Title: Mus musculus Plcb4, 1-phosphatidylinositol 4,5-bisphosphate phosphodiesterase

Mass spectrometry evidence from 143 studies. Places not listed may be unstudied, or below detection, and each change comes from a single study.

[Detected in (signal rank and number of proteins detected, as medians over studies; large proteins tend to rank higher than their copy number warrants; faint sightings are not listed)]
thalamus  rank 220 of 8800 (1 study)
thoracic aorta  rank 800 of 7900 (1 study)
primary neurons  rank 920 of 9200 (1 study)
pancreas  rank 1100 of 7900 (1 study)
cerebellum  rank 750 of 3600 (7 studies, 86 to 1400)
cortical astrocytes  rank 1000 of 6500 (1 study)
aorta  rank 850 of 4400 (3 studies, 760 to 1500)
liver sinusoidal endothelial cells  rank 1100 of 6500 (1 study)
N9 microglia  rank 1200 of 6300 (1 study)
NSC-34 cells  rank 1200 of 6300 (1 study)
aortic arch  rank 640 of 1700 (1 study)
Purkinje cells  rank 960 of 2600 (1 study)
liver endothelial cells  rank 1300 of 4100 (1 study)
cardiomyocytes  rank 1100 of 3200 (2 studies, 48 to 2200)
forebrain  rank 1900 of 7600 (1 study)
lung  rank 1700 of 6000 (12 studies, middle half 1400 to 2700)
brain  rank 1700 of 5900 (23 studies, middle half 920 to 2800)
podocytes  rank 2000 of 7400 (1 study)
striatum  rank 1900 of 6500 (3 studies, 1400 to 2900)
hypothalamus  rank 1900 of 6200 (4 studies, 1400 to 3500)
tibialis anterior muscle  rank 1300 of 3000 (1 study)
brain endothelial cells  rank 1800 of 4900 (4 studies, 1500 to 2100)
prefrontal cortex  rank 1900 of 5600 (4 studies, 250 to 3200)
cerebral cortex  rank 2100 of 6300 (7 studies, 1200 to 5000)
superior mesenteric artery  rank 1300 of 2400 (1 study)
retina  rank 1900 of 4500 (5 studies, 1100 to 2600)
glomeruli  rank 2800 of 9700 (1 study)
adipose tissue  rank 2300 of 6500 (1 study)
midbrain  rank 2100 of 5100 (1 study)
kidney glomerulus  rank 2900 of 8800 (1 study)
spinal cord  rank 1900 of 3300 (1 study)
left ventricle  rank 2300 of 4900 (2 studies, 2000 to 2700)
embryonic stem cells  rank 2800 of 6800 (5 studies, 2700 to 4600)
spinal cord neural stem cells  rank 2500 of 5400 (1 study)
large intestine  rank 3000 of 7300 (1 study)
right ventricle  rank 2500 of 5000 (2 studies, 2200 to 2800)
right atrium  rank 2700 of 5500 (1 study)
cortical neurons  rank 3400 of 8600 (1 study)
heart  rank 2700 of 4800 (11 studies, middle half 2200 to 2800)
gonadal white adipocytes  rank 3400 of 7600 (1 study)
stomach  rank 3400 of 7700 (3 studies, 3100 to 4100)
gonadal adipose tissue  rank 3100 of 6400 (1 study)
left atrium  rank 2900 of 5500 (1 study)
circle of Willis  rank 2500 of 4000 (1 study)
subcutaneous white adipose tissue  rank 3100 of 6100 (1 study)
nucleus accumbens  rank 2900 of 5400 (1 study)
hippocampus  rank 3300 of 6800 (8 studies, middle half 2200 to 3800)
quadriceps muscle  rank 2600 of 4000 (1 study)
kidney  rank 3600 of 7400 (4 studies, 2400 to 5000)
spleen  rank 3400 of 6600 (3 studies, 3100 to 4600)
MIN6 cells  rank 4100 of 8300 (1 study)
cortex  rank 3600 of 6700 (1 study)
testis  rank 3800 of 7200 (3 studies, 3700 to 5700)
soleus muscle  rank 3300 of 5100 (2 studies, 3100 to 3400)
skeletal muscle  rank 3300 of 5100 (2 studies, 2200 to 4400)
colon  rank 3700 of 6100 (2 studies, 2200 to 5200)
pancreatic islets  rank 3600 of 5900 (3 studies, 3000 to 3800)
cancer-associated fibroblasts  rank 3700 of 5500 (1 study)
embryo  rank 3700 of 5700 (1 study)
pluripotent stem cells  rank 4400 of 7000 (1 study)
lung fibroblasts  rank 4600 of 7100 (1 study)
intestine  rank 5500 of 8000 (1 study)

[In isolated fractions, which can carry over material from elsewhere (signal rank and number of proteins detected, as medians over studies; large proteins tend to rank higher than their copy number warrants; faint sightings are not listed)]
brain, myelin  rank 240 of 1300 (2 studies, 230 to 240)
lung, nuclear extract  rank 890 of 7400 (1 study)
spinal cord, insoluble fraction  rank 640 of 3800 (1 study)
brain and spinal cord, myelin  rank 710 of 4400 (1 study)
urinary bladder, integral membranes  rank 510 of 1800 (1 study)
heart left ventricle, soluble fraction  rank 890 of 3800 (1 study)
cerebral cortex, synaptoneurosomes  rank 1500 of 8600 (1 study)
striatum, synaptosomes  rank 1700 of 7800 (1 study)
brain microvessels, microvascular fragments  rank 2000 of 9100 (1 study)

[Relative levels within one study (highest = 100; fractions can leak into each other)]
brain 100, kidney 27, liver 23
cerebellum 100, cerebral cortex 19, hippocampus 11
brain 100, kidney 23, liver 19
brain 100, lung 67, large intestine 57, heart 56, down to bone marrow 16
cerebellum 100, tectum 38, striatum 30, septum 18, down to hippocampus 4

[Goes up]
mouse brain endothelial bEnd.3 cells; 5 uM corticosterone (24 h) vs medium control: 2.1-fold (n=5)
myelin purified from brains of mice; Fa2h knockout vs wild type, at 13 months of age: 1.5-fold (n=3)
brain of C57BL/6J mice; 4 weeks vs 1 week of age: 2-fold (n=9)
mouse E14Tg2a embryonic stem cells; 2iL to serum/LIF for 1 day vs 2iL: 1.6-fold (n=3)
mouse E14Tg2a embryonic stem cells; 2iL to serum/LIF for 3 days vs 2iL: 1.5-fold (n=3)
immortalized adult-derived mouse microglial (IMG) cells; LPS (24 h) vs untreated, in wild type cells: 2.1-fold (n=3)
immortalized adult-derived mouse microglial (IMG) cells; LPS (24 h) vs untreated, in Kdm5b knockout cells: 3-fold (n=3)
retinas of adult C57BL/6J mice; Rho P23H/WT retinitis pigmentosa model vs wild type: 1.5-fold (n=8)

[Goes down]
aorta of Ldlr-deficient mice; high-fat diet vs regular chow diet, 6 months: 2.2-fold (n=4)
whole aorta of Srf-floxed mice treated with tamoxifen; smooth muscle Srf knockout vs Cre-negative control: 1.7-fold (n=6)
epiblast-like cells differentiated for 48 h from mouse J1 embryonic stem cells vs naive mouse J1 embryonic stem cells cultured in 2i/LIF; epiblast-like cells (48 h differentiation) vs naive embryonic stem cells, both wild type: 1.6-fold (n=3)
mouse embryonic stem cell-derived gastruloids; 48 h vs 0 h: 1.7-fold (n=3)
medium conditioned for 24 h by gonadal white adipose tissue adipocytes from high-fat-diet-fed mice; medium from Atg7 knockout adipocytes vs medium from wild type adipocytes, both on high-fat diet: 3.4-fold (n=4)
heart tissue of mice; heterozygous Chchd10 mutant knock-in vs wild type: 1.7-fold (n=4)
lung tissue of mice; bleomycin vs saline, in Vcan heterozygous mice: 2-fold (n=3)
pancreatic islets of female mice; beta-cell Vps41 knockout vs floxed control: 1.6-fold (n=3)
YFP-high sorted Purkinje neurons of mice; Mfn2 knockout vs control, at 8 weeks: 2-fold (n=3)
superior mesenteric artery of 14-week-old mice; smooth muscle-specific LRP1 knockout vs wild type: 2.8-fold (n=4)

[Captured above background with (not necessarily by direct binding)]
anti-mAID pull-downs from nuclear extracts of mouse embryonic stem cells with endogenous BRD2-mAID-V5; BRD2 (anti-mAID) pull-down vs IgG control: quantified only in BRD2 pull-down (n=3)
nucleic acid affinity pull-downs from lysates of mouse RAW 264.7 macrophages; poly(A:U) vs poly(U): quantified only in poly(A:U) (n=4)

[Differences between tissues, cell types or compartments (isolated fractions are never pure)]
Mus musculus; isolated brain endothelial cells vs full brain tissue: 2.2-fold higher (n=4)
Mus musculus; cerebellum vs frontal cortex: 8.2-fold higher (n=8)
Mus musculus; kidney vs brain: 3.7-fold lower (n=2)
Mus musculus; kidney vs brain: 4.5-fold lower (n=2)
heart tissue of mice; left atrium vs left ventricle: 1.7-fold lower (n=3)
Mus musculus; liver vs brain: 4.3-fold lower (n=2)
Mus musculus; liver vs brain: 5.2-fold lower (n=2)

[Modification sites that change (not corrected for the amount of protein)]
S889 phosphorylation (Q91UZ1): mouse embryonic stem cells (E14TG2a) differentiated towards epiblast-like cells; 30 min of epiblast-like cell induction vs untreated: quantified only in 30 min (n=4)
S890 phosphorylation (Q91UZ1): mouse 3T3-L1 adipocytes differentiated in culture; dexamethasone vs untreated, both insulin-stimulated: 7.3-fold higher (n=4)
S890 phosphorylation (Q91UZ1): Erk1-knockout, Erk2-null mouse embryonic stem cells expressing analogue-sensitive Erk2 Q103A and inducible cRAF-ErT2; 4OHT induction of cRAF-ErT2 (2 h) vs non-induced, both with DMSO: 1.5-fold lower (n=3)
S890 phosphorylation (Q91UZ1): Erk1-knockout, Erk2-null mouse embryonic stem cells expressing analogue-sensitive Erk2 Q103A and inducible cRAF-ErT2; 1-NM-PP1 vs DMSO pretreatment, both with 4OHT induction: 1.5-fold higher (n=3)
T886 phosphorylation (Q91UZ1): ULK1/ULK2 double knockout mouse embryonic fibroblasts; human ULK1 re-expression vs vector control, both starved in HBSS: 2.2-fold lower (n=5)
T886 phosphorylation (Q91UZ1): Erk1-knockout, Erk2-null mouse embryonic stem cells expressing analogue-sensitive Erk2 Q103A and inducible cRAF-ErT2; 4OHT induction of cRAF-ErT2 (2 h) vs non-induced, both with DMSO: 1.6-fold lower (n=3)